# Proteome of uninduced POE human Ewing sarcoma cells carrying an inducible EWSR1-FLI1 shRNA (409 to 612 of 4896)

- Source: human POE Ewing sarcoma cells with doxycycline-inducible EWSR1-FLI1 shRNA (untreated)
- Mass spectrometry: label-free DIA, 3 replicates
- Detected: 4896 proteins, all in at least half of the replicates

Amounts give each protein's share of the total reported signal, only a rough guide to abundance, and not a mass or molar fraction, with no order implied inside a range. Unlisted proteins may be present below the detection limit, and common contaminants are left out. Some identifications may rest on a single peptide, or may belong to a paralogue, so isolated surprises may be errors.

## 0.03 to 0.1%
ATP-binding cassette sub-family E member 1 (ABCE1); Cytosolic acyl coenzyme A thioester hydrolase (ACOT7); Peroxisomal acyl-coenzyme A oxidase 1 (ACOX1); Alpha-actinin-1 (ACTN1); Alpha-centractin (ACTR1A); Alcohol dehydrogenase class-3 (ADH5); Activator of 90 kDa heat shock protein ATPase homolog 1 (AHSA1); Apoptosis-inducing factor 1, mitochondrial (AIFM1); Adenylate kinase 2, mitochondrial (AK2); Aldo-keto reductase family 1 member A1 (AKR1A1); Alpha-aminoadipic semialdehyde dehydrogenase (ALDH7A1); Acidic leucine-rich nuclear phosphoprotein 32 family member A (ANP32A); Acidic leucine-rich nuclear phosphoprotein 32 family member E (ANP32E).
AP-2 complex subunit beta (AP2B1); DNA repair nuclease/redox regulator APEX1 (APEX1); Coatomer subunit delta (ARCN1); Actin-related protein 2/3 complex subunit 2 (ARPC2); Sodium/potassium-transporting ATPase subunit alpha-1 (ATP1A1); ATP synthase F(1) complex subunit gamma, mitochondrial (ATP5F1C); Tyrosine-protein kinase BAZ1B (BAZ1B); Protein PTHB1 (BBS9); Mitotic checkpoint protein BUB3 (BUB3); eIF5-mimic protein 1 (BZW2); Complement component 1 Q subcomponent-binding protein, mitochondrial (C1QBP); Calumenin (CALU); Carbonyl reductase [NADPH] 1 (CBR1).
Cell cycle and apoptosis regulator protein 2 (CCAR2); Cell division cycle 5-like protein (CDC5L); Cyclin-dependent kinase 1 (CDK1); Chromodomain-helicase-DNA-binding protein 6 (CHD6); Conserved oligomeric Golgi complex subunit 6 (COG6); Cysteine and glycine-rich protein 1 (CSRP1); Catenin delta-1 (CTNND1); NADH-cytochrome b5 reductase 3 (CYB5R3); Dynactin subunit 2 (DCTN2); ATP-dependent RNA helicase DDX1 (DDX1); Spliceosome RNA helicase DDX39B (DDX39B); ATP-dependent RNA helicase DDX42 (DDX42); Probable ATP-dependent RNA helicase DDX46 (DDX46).
DnaJ homolog subfamily A member 1 (DNAJA1); DnaJ homolog subfamily B member 1 (DNAJB1); Proteasome adapter and scaffold protein ECM29 (ECPAS); Eukaryotic translation initiation factor 2A (EIF2A); Eukaryotic translation initiation factor 2 subunit 1 (EIF2S1); Eukaryotic translation initiation factor 2 subunit 2 (EIF2S2); Eukaryotic translation initiation factor 3 subunit E (EIF3E); Eukaryotic translation initiation factor 3 subunit F (EIF3F); Eukaryotic translation initiation factor 3 subunit I (EIF3I); Eukaryotic translation initiation factor 3 subunit J (EIF3J); Eukaryotic translation initiation factor 3 subunit L (EIF3L); Eukaryotic translation initiation factor 4 gamma 2 (EIF4G2); Eukaryotic translation initiation factor 4H (EIF4H).
Eukaryotic translation initiation factor 5B (EIF5B); ELAV-like protein 1 (ELAVL1); Elongator complex protein 3 (ELP3); Gamma-enolase (ENO2); Protein 4.1 (EPB41); Eukaryotic peptide chain release factor subunit 1 (ETF1); Ezrin (EZR); Flap endonuclease 1 (FEN1); Peptidyl-prolyl cis-trans isomerase FKBP10 (FKBP10); Fibronectin type-III domain-containing protein 3A (FNDC3A); Far upstream element-binding protein 1 (FUBP1); Far upstream element-binding protein 3 (FUBP3); RNA-binding protein FXR1 (FXR1).
Ras GTPase-activating protein-binding protein 2 (G3BP2); Trifunctional purine biosynthetic protein adenosine-3 (GART); ATPase GET3 (GET3); Elongation factor G, mitochondrial (GFM1); Lactoylglutathione lyase (GLO1); Glutaredoxin-3 (GLRX3); Aspartate aminotransferase, cytoplasmic (GOT1); Glyoxylate reductase/hydroxypyruvate reductase (GRHPR); Glutathione reductase, mitochondrial (GSR); Glutathione S-transferase omega-1 (GSTO1); General transcription factor 3C polypeptide 4 (GTF3C4); Histone H3.1 (H3C1); Very-long-chain (3R)-3-hydroxyacyl-CoA dehydratase 3 (HACD3).
Trifunctional enzyme subunit beta, mitochondrial (HADHB); Huntingtin-interacting protein 1-related protein (HIP1R); High mobility group protein B2 (HMGB2); High mobility group protein B3 (HMGB3); Heterogeneous nuclear ribonucleoprotein D-like (HNRNPDL); 3-hydroxyacyl-CoA dehydrogenase type-2 (HSD17B10); Peroxisomal multifunctional enzyme type 2 (HSD17B4); Heat shock protein beta-1 (HSPB1); Cation-independent mannose-6-phosphate receptor (IGF2R); KH domain-containing, RNA-binding, signal transduction-associated protein 1 (KHDRBS1); Prolow-density lipoprotein receptor-related protein 1 (LRP1); Leucine-rich repeat serine/threonine-protein kinase 2 (LRRK2); Microtubule-actin cross-linking factor 1, isoforms 1/2/3/4/5 (MACF1).
Microtubule-associated protein 4 (MAP4); MARCKS-related protein (MARCKSL1); Macrophage migration inhibitory factor (MIF); Proliferation marker protein Ki-67 (MKI67); Metastasis-associated protein MTA2 (MTA2); MYG1 exonuclease (MYG1); Myosin-10 (MYH10); Neutrophil cytosol factor 2 (NCF2); NADH-ubiquinone oxidoreductase 75 kDa subunit, mitochondrial (NDUFS1); Nucleoside diphosphate kinase A (NME1); Puromycin-sensitive aminopeptidase (NPEPPS); Nuclear mitotic apparatus protein 1 (NUMA1); Obg-like ATPase 1 (OLA1).
Ubiquitin thioesterase OTUB1 (OTUB1); Deubiquitinase OTUD6B (OTUD6B); Polyadenylate-binding protein 1 (PABPC1); Platelet-activating factor acetylhydrolase IB subunit beta (PAFAH1B1); 6-phosphogluconolactonase (PGLS); Phosphoglucomutase-1 (PGM1); Phospholipase A-2-activating protein (PLAA); Periphilin-1 (PPHLN1); Protein phosphatase 1G (PPM1G); Phosphatidylinositol 3,4,5-trisphosphate-dependent Rac exchanger 1 protein (PREX1); Protein kinase C beta type (PRKCB); Phosphoserine aminotransferase (PSAT1); Proteasome subunit alpha type-2 (PSMA2).
Proteasome subunit alpha type-5 (PSMA5); Proteasome subunit alpha type-6 (PSMA6); Proteasome subunit beta type-1 (PSMB1); 26S proteasome regulatory subunit 7 (PSMC2); 26S proteasome regulatory subunit 6A (PSMC3); 26S proteasome regulatory subunit 6B (PSMC4); 26S proteasome regulatory subunit 8 (PSMC5); 26S proteasome regulatory subunit 10B (PSMC6); 26S proteasome non-ATPase regulatory subunit 1 (PSMD1); 26S proteasome non-ATPase regulatory subunit 11 (PSMD11); 26S proteasome non-ATPase regulatory subunit 12 (PSMD12); 26S proteasome non-ATPase regulatory subunit 13 (PSMD13); 26S proteasome non-ATPase regulatory subunit 3 (PSMD3).
Histone-binding protein RBBP4 (RBBP4); Probable RNA-binding protein 46 (RBM46); Protein RCC2 (RCC2); Mitochondrial Rho GTPase 1 (RHOT1); Rho family-interacting cell polarization regulator 1 (RIPOR1); Replication protein A 70 kDa DNA-binding subunit (RPA1); Large ribosomal subunit protein eL21 (RPL21); Large ribosomal subunit protein eL24 (RPL24); Large ribosomal subunit protein eL28 (RPL28); Large ribosomal subunit protein eL29 (RPL29); Large ribosomal subunit protein eL32 (RPL32); Large ribosomal subunit protein uL29 (RPL35); Large ribosomal subunit protein eL33 (RPL35A).
Large ribosomal subunit protein uL10 (RPLP0); Large ribosomal subunit protein P1 (RPLP1); Small ribosomal subunit protein eS10 (RPS10); Small ribosomal subunit protein uS10 (RPS20); Ribonucleoside-diphosphate reductase large subunit (RRM1); Lysine-specific demethylase RSBN1L (RSBN1L); RNA-splicing ligase RtcB homolog (RTCB); RuvB-like 1 (RUVBL1); RuvB-like 2 (RUVBL2); SUMO-activating enzyme subunit 1 (SAE1); Small COPII coat GTPase SAR1A (SAR1A); Saccharopine dehydrogenase-like oxidoreductase (SCCPDH); Septin-9 (SEPTIN9).
Splicing factor 3A subunit 1 (SF3A1); Splicing factor 3B subunit 2 (SF3B2); Endophilin-A2 (SH3GL1); ADP/ATP translocase 1 (SLC25A4); Structural maintenance of chromosomes protein 4 (SMC4); U1 small nuclear ribonucleoprotein 70 kDa (SNRNP70); Small nuclear ribonucleoprotein Sm D3 (SNRPD3); Small nuclear ribonucleoprotein E (SNRPE); Serine/arginine repetitive matrix protein 2 (SRRM2); Serine/arginine-rich splicing factor 3 (SRSF3); Serine/arginine-rich splicing factor 7 (SRSF7); FACT complex subunit SSRP1 (SSRP1); Double-stranded RNA-binding protein Staufen homolog 1 (STAU1).
Stomatin-like protein 2, mitochondrial (STOML2); Dolichyl-diphosphooligosaccharide--protein glycosyltransferase subunit STT3A (STT3A); FACT complex subunit SPT16 (SUPT16H); Transcription elongation factor SPT6 (SUPT6H); Surfeit locus protein 4 (SURF4); Threonine--tRNA ligase 1, cytoplasmic (TARS1); Treacle protein (TCOF1); Testin (TES); Protein TFG (TFG); Transferrin receptor protein 1 (TFRC); Thyroid hormone receptor-associated protein 3 (THRAP3); Lamina-associated polypeptide 2, isoform alpha (TMPO); TP53-binding protein 1 (TP53BP1).
Tropomyosin alpha-3 chain (TPM3); Tropomyosin alpha-4 chain (TPM4); Titin (TTN); Tubulin beta-8 chain (TUBB8); Thioredoxin-like protein 1 (TXNL1); Ubiquitin-conjugating enzyme E2 K (UBE2K); Ubiquitin-conjugating enzyme E2 N (UBE2N); UDP-glucose 6-dehydrogenase (UGDH); Protein unc-45 homolog A (UNC45A); Cytochrome b-c1 complex subunit 1, mitochondrial (UQCRC1); Cytochrome b-c1 complex subunit 2, mitochondrial (UQCRC2); Ubiquitin carboxyl-terminal hydrolase 7 (USP7); Something about silencing protein 10 (UTP3).
Synaptic vesicle membrane protein VAT-1 homolog (VAT1); Non-selective voltage-gated ion channel VDAC3 (VDAC3); WD repeat-containing protein 1 (WDR1); Exportin-T (XPOT); 5'-3' exoribonuclease 2 (XRN2); ATP-dependent zinc metalloprotease YME1L1 (YME1L1); Zinc finger CCCH domain-containing protein 15 (ZC3H15); Abscission/NoCut checkpoint regulator (ZFYVE19); MYND-type zinc finger-containing chromatin reader ZMYND8 (ZMYND8).